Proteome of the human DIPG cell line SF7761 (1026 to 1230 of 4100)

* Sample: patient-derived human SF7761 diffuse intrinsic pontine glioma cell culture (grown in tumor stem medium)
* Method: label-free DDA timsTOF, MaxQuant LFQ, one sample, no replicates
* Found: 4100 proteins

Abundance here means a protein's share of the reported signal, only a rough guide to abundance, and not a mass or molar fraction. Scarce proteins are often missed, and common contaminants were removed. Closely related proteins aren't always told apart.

1026. RPL34 Large ribosomal subunit protein eL34 — 200 ppm
1027. TYMS Thymidylate synthase — 200 ppm
1028. CRKL Crk-like protein — 200 ppm
1029. GSTZ1 Maleylacetoacetate isomerase — 200 ppm
1030. VTA1 Vacuolar protein sorting-associated protein VTA1 homolog — 200 ppm
1031. RBM4 RNA-binding protein 4 — 200 ppm
1032. LSS Lanosterol synthase — 200 ppm
1033. LUC7L2 Putative RNA-binding protein Luc7-like 2 — 200 ppm
1034. ARHGEF7 Rho guanine nucleotide exchange factor 7 — 200 ppm
1035. PSMD6 26S proteasome non-ATPase regulatory subunit 6 — 200 ppm
1036. ATP5ME ATP synthase F(0) complex subunit e, mitochondrial — 200 ppm
1037. RANGAP1 Ran GTPase-activating protein 1 — 200 ppm
1038. YWHAB 14-3-3 protein beta/alpha — 200 ppm
1039. CEP170 Centrosomal protein of 170 kDa — 200 ppm
1040. KPNA2 Importin subunit alpha-1 — 200 ppm
1041. PSPC1 Paraspeckle component 1 — 200 ppm
1042. LAMTOR1 Ragulator complex protein LAMTOR1 — 200 ppm
1043. GLUL Glutamine synthetase — 200 ppm
1044. UGDH UDP-glucose 6-dehydrogenase — 200 ppm
1045. RUVBL2 RuvB-like 2 — 200 ppm
1046. NDUFB10 NADH dehydrogenase [ubiquinone] 1 beta subcomplex subunit 10 — 200 ppm
1047. MYG1 MYG1 exonuclease — 200 ppm
1048. SRSF9 Serine/arginine-rich splicing factor 9 — 200 ppm
1049. SRSF4 Serine/arginine-rich splicing factor 4 — 200 ppm
1050. GSPT1 Eukaryotic peptide chain release factor GTP-binding subunit ERF3A — 200 ppm
1051. TMX2 Thioredoxin-related transmembrane protein 2 — 200 ppm
1052. TPM3 Tropomyosin alpha-3 chain — 200 ppm
1053. TM9SF3 Transmembrane 9 superfamily member 3 — 200 ppm
1054. FAM3C Protein FAM3C — 200 ppm
1055. DERL1 Derlin-1 — 200 ppm
1056. ABHD11 sn-1-specific diacylglycerol lipase ABHD11 — 200 ppm
1057. MARS1 Methionine--tRNA ligase, cytoplasmic — 200 ppm
1058. ARCN1 Coatomer subunit delta — 200 ppm
1059. MINPP1 Multiple inositol polyphosphate phosphatase 1 — 200 ppm
1060. CIRBP Cold-inducible RNA-binding protein — 200 ppm
1061. CYRIB CYFIP-related Rac1 interactor B — 200 ppm
1062. NDUFV2 NADH dehydrogenase [ubiquinone] flavoprotein 2, mitochondrial — 200 ppm
1063. ATAD3A ATPase family AAA domain-containing protein 3A — 200 ppm
1064. VPS35 Vacuolar protein sorting-associated protein 35 — 200 ppm
1065. AK3 GTP:AMP phosphotransferase AK3, mitochondrial — 200 ppm
1066. SPCS2 Signal peptidase complex subunit 2 — 200 ppm
1067. DPY19L1 Protein C-mannosyl-transferase DPY19L1 — 200 ppm
1068. UBXN7 UBX domain-containing protein 7 — 200 ppm
1069. PIN1 Peptidyl-prolyl cis-trans isomerase NIMA-interacting 1 — 200 ppm
1070. EIF3C/EIF3CL Eukaryotic translation initiation factor 3 subunit C — 190 ppm
1071. RBM25 RNA-binding protein 25 — 190 ppm
1072. PANK4 4'-phosphopantetheine phosphatase — 190 ppm
1073. SORD Sorbitol dehydrogenase — 190 ppm
1074. CHID1 Chitinase domain-containing protein 1 — 190 ppm
1075. COPS4 COP9 signalosome complex subunit 4 — 190 ppm
1076. LSM8 U6 snRNA-associated Sm-like protein LSm8 — 190 ppm
1077. SRPRA Signal recognition particle receptor subunit alpha — 190 ppm
1078. EMC1 ER membrane protein complex subunit 1 — 190 ppm
1079. MAT2A S-adenosylmethionine synthase isoform type-2 — 190 ppm
1080. TXNL1 Thioredoxin-like protein 1 — 190 ppm
1081. ADSL Adenylosuccinate lyase — 190 ppm
1082. TOMM70 Mitochondrial import receptor subunit TOM70 — 190 ppm
1083. AGPAT5 1-acyl-sn-glycerol-3-phosphate acyltransferase epsilon — 190 ppm
1084. ERLIN1 Erlin-1 — 190 ppm
1085. ACO1 Cytoplasmic aconitate hydratase — 190 ppm
1086. PSMC2 26S proteasome regulatory subunit 7 — 190 ppm
1087. ACOT1 Acyl-coenzyme A thioesterase 1 — 190 ppm
1088. MRPL41 Large ribosomal subunit protein mL41 — 190 ppm
1089. CNPY2 Protein canopy homolog 2 — 190 ppm
1090. PNP Purine nucleoside phosphorylase — 190 ppm
1091. TIAL1 Nucleolysin TIAR — 190 ppm
1092. LSM5 U6 snRNA-associated Sm-like protein LSm5 — 190 ppm
1093. XPO7 Exportin-7 — 190 ppm
1094. PSME3 Proteasome activator complex subunit 3 — 190 ppm
1095. MT-ND5 NADH-ubiquinone oxidoreductase chain 5 — 190 ppm
1096. GATD3 Glutamine amidotransferase-like class 1 domain-containing protein 3, mitochondrial — 190 ppm
1097. TTYH1 Protein tweety homolog 1 — 190 ppm
1098. EEF1A2 Elongation factor 1-alpha 2 — 190 ppm
1099. KDM1A Lysine-specific histone demethylase 1A — 190 ppm
1100. ADD1 Alpha-adducin — 190 ppm
1101. ALDH5A1 Succinate-semialdehyde dehydrogenase, mitochondrial — 190 ppm
1102. CBR1 Carbonyl reductase [NADPH] 1 — 190 ppm
1103. PCK2 Phosphoenolpyruvate carboxykinase [GTP], mitochondrial — 190 ppm
1104. RPS23 Small ribosomal subunit protein uS12 — 190 ppm
1105. CKS1B Cyclin-dependent kinases regulatory subunit 1 — 190 ppm
1106. COPB2 Coatomer subunit beta' — 190 ppm
1107. ATP6V1B2 V-type proton ATPase subunit B, brain isoform — 190 ppm
1108. PRMT1 Protein arginine N-methyltransferase 1 — 190 ppm
1109. CKAP5 Cytoskeleton-associated protein 5 — 190 ppm
1110. GPAA1 GPI-anchor transamidase component GPAA1 — 190 ppm
1111. CDIPT CDP-diacylglycerol--inositol 3-phosphatidyltransferase — 190 ppm
1112. FXR1 RNA-binding protein FXR1 — 180 ppm
1113. NDUFA4 Cytochrome c oxidase subunit NDUFA4 — 180 ppm
1114. NUP205 Nuclear pore complex protein Nup205 — 180 ppm
1115. NDUFB8 NADH dehydrogenase [ubiquinone] 1 beta subcomplex subunit 8, mitochondrial — 180 ppm
1116. MRPL39 Large ribosomal subunit protein mL39 — 180 ppm
1117. DYNLL1 Dynein light chain 1, cytoplasmic — 180 ppm
1118. RPL10A Large ribosomal subunit protein uL1 — 180 ppm
1119. CFL2 Cofilin-2 — 180 ppm
1120. GNAS Guanine nucleotide-binding protein G(s) subunit alpha isoforms XLas — 180 ppm
1121. PSMA3 Proteasome subunit alpha type-3 — 180 ppm
1122. GCN1 Stalled ribosome sensor GCN1 — 180 ppm
1123. GPX1 Glutathione peroxidase 1 — 180 ppm
1124. ROBO1 Roundabout homolog 1 — 180 ppm
1125. MRPL47 Large ribosomal subunit protein uL29m — 180 ppm
1126. BUB3 Mitotic checkpoint protein BUB3 — 180 ppm
1127. H2AZ2/H2AZ1 Histone H2A.V — 180 ppm
1128. RAB35 Ras-related protein Rab-35 — 180 ppm
1129. NDUFA10 NADH dehydrogenase [ubiquinone] 1 alpha subcomplex subunit 10, mitochondrial — 180 ppm
1130. SIAE Sialate O-acetylesterase — 180 ppm
1131. PFAS Phosphoribosylformylglycinamidine synthase — 180 ppm
1132. FKBP9 Peptidyl-prolyl cis-trans isomerase FKBP9 — 180 ppm
1133. DARS2 Aspartate--tRNA ligase, mitochondrial — 180 ppm
1134. UBFD1 Ubiquitin domain-containing protein UBFD1 — 180 ppm
1135. RARS1 Arginine--tRNA ligase, cytoplasmic — 180 ppm
1136. SEC24A Protein transport protein Sec24A — 180 ppm
1137. SEC61G Protein transport protein Sec61 subunit gamma — 180 ppm
1138. MELTF Melanotransferrin — 180 ppm
1139. DHTKD1 2-oxoadipate dehydrogenase complex component E1 — 180 ppm
1140. EIF4G2 Eukaryotic translation initiation factor 4 gamma 2 — 180 ppm
1141. SLIT1 Slit homolog 1 protein — 180 ppm
1142. CARM1 Histone-arginine methyltransferase CARM1 — 180 ppm
1143. GCAT 2-amino-3-ketobutyrate coenzyme A ligase, mitochondrial — 180 ppm
1144. STRAP Serine-threonine kinase receptor-associated protein — 180 ppm
1145. SMS Spermine synthase — 180 ppm
1146. PRPF40A Pre-mRNA-processing factor 40 homolog A — 180 ppm
1147. DDB1 DNA damage-binding protein 1 — 180 ppm
1148. GORASP2 Golgi reassembly-stacking protein 2 — 180 ppm
1149. HMOX2 Heme oxygenase 2 — 180 ppm
1150. DOLPP1 Dolichyldiphosphatase 1 — 180 ppm
1151. LARS2 Leucine--tRNA ligase, mitochondrial — 180 ppm
1152. HMGA1 High mobility group protein HMG-I/HMG-Y — 180 ppm
1153. HNRNPUL1 Heterogeneous nuclear ribonucleoprotein U-like protein 1 — 180 ppm
1154. LSM6 U6 snRNA-associated Sm-like protein LSm6 — 180 ppm
1155. COPS3 COP9 signalosome complex subunit 3 — 180 ppm
1156. CDK5 Cyclin-dependent kinase 5 — 180 ppm
1157. EIF2S3/EIF2S3B Eukaryotic translation initiation factor 2 subunit 3 — 180 ppm
1158. SDHC Succinate dehydrogenase cytochrome b560 subunit, mitochondrial — 180 ppm
1159. ME2 NAD-dependent malic enzyme, mitochondrial — 180 ppm
1160. RPL15 Large ribosomal subunit protein eL15 — 180 ppm
1161. LDAH Lipid droplet-associated hydrolase — 180 ppm
1162. SRSF10 Serine/arginine-rich splicing factor 10 — 180 ppm
1163. COPG2 Coatomer subunit gamma-2 — 180 ppm
1164. OSBP Oxysterol-binding protein 1 — 180 ppm
1165. TUBG1/TUBG2 Tubulin gamma-1 chain — 180 ppm
1166. TBCA Tubulin-specific chaperone A — 180 ppm
1167. BCS1L Mitochondrial chaperone BCS1 — 180 ppm
1168. TMEM43 Transmembrane protein 43 — 180 ppm
1169. MAP4 Microtubule-associated protein 4 — 180 ppm
1170. TIA1 Cytotoxic granule associated RNA binding protein TIA1 — 180 ppm
1171. DNAJA1 DnaJ homolog subfamily A member 1 — 170 ppm
1172. TNC Tenascin — 170 ppm
1173. SAFB Scaffold attachment factor B1 — 170 ppm
1174. SPAG9 C-Jun-amino-terminal kinase-interacting protein 4 — 170 ppm
1175. RABL6 Rab-like protein 6 — 170 ppm
1176. TPR Nucleoprotein TPR — 170 ppm
1177. RPL35 Large ribosomal subunit protein uL29 — 170 ppm
1178. NMT1 Glycylpeptide N-tetradecanoyltransferase 1 — 170 ppm
1179. PTDSS1 Phosphatidylserine synthase 1 — 170 ppm
1180. MESD LRP chaperone MESD — 170 ppm
1181. AMPD2 AMP deaminase 2 — 170 ppm
1182. ELAVL1 ELAV-like protein 1 — 170 ppm
1183. DUT Deoxyuridine 5'-triphosphate nucleotidohydrolase, mitochondrial — 170 ppm
1184. MRPS27 Small ribosomal subunit protein mS27 — 170 ppm
1185. PTN Pleiotrophin — 170 ppm
1186. PRMT5 Protein arginine N-methyltransferase 5 — 170 ppm
1187. BAG6 Large proline-rich protein BAG6 — 170 ppm
1188. HDGFL2 Hepatoma-derived growth factor-related protein 2 — 170 ppm
1189. NDUFS7 NADH dehydrogenase [ubiquinone] iron-sulfur protein 7, mitochondrial — 170 ppm
1190. CLIC4 Chloride intracellular channel protein 4 — 170 ppm
1191. COX6C Cytochrome c oxidase subunit 6C — 170 ppm
1192. BPNT1 3'(2'),5'-bisphosphate nucleotidase 1 — 170 ppm
1193. MOB1A MOB kinase activator 1A — 170 ppm
1194. OPA1 Dynamin-like GTPase OPA1, mitochondrial — 170 ppm
1195. ACSS3 Acyl-CoA synthetase short-chain family member 3, mitochondrial — 170 ppm
1196. PRKAR1A cAMP-dependent protein kinase type I-alpha regulatory subunit — 170 ppm
1197. NDUFA6 NADH dehydrogenase [ubiquinone] 1 alpha subcomplex subunit 6 — 170 ppm
1198. ARPC1B Actin-related protein 2/3 complex subunit 1B — 170 ppm
1199. KLC1 Kinesin light chain 1 — 170 ppm
1200. NDRG1 Protein NDRG1 — 170 ppm
1201. PCDHB2/PCDHB18P/PCDHB16/… Protocadherin beta-2 — 170 ppm
1202. SEC13 Protein SEC13 homolog — 170 ppm
1203. FDXR NADPH:adrenodoxin oxidoreductase, mitochondrial — 170 ppm
1204. HNRNPA3 Heterogeneous nuclear ribonucleoprotein A3 — 170 ppm
1205. EGFR Epidermal growth factor receptor — 170 ppm
1206. BRD8 Bromodomain-containing protein 8 — 170 ppm
1207. M6PR Cation-dependent mannose-6-phosphate receptor — 170 ppm
1208. ABHD12 Lysophosphatidylserine lipase ABHD12 — 170 ppm
1209. COPS2 COP9 signalosome complex subunit 2 — 170 ppm
1210. TBCB Tubulin-folding cofactor B — 170 ppm
1211. SEL1L Protein sel-1 homolog 1 — 170 ppm
1212. RRM2 Ribonucleoside-diphosphate reductase subunit M2 — 170 ppm
1213. RPS25 Small ribosomal subunit protein eS25 — 170 ppm
1214. NCLN BOS complex subunit NCLN — 170 ppm
1215. ITGA7 Integrin alpha-7 — 170 ppm
1216. DSTN Destrin — 170 ppm
1217. RANBP1 Ran-specific GTPase-activating protein — 170 ppm
1218. TAP1 Antigen peptide transporter 1 — 170 ppm
1219. ARL1 ADP-ribosylation factor-like protein 1 — 170 ppm
1220. BROX BRO1 domain-containing protein BROX — 170 ppm
1221. NIPSNAP3A Protein NipSnap homolog 3A — 170 ppm
1222. GATM Glycine amidinotransferase, mitochondrial — 170 ppm
1223. RIOK1 Serine/threonine-protein kinase RIO1 — 170 ppm
1224. RDX Radixin — 170 ppm
1225. CUL3 Cullin-3 — 170 ppm
1226. DLG1 Disks large homolog 1 — 170 ppm
1227. BUD31 Protein BUD31 homolog — 170 ppm
1228. KTN1 Kinectin — 160 ppm
1229. DAP3 Small ribosomal subunit protein mS29 — 160 ppm
1230. EEF1E1 Eukaryotic translation elongation factor 1 epsilon-1 — 160 ppm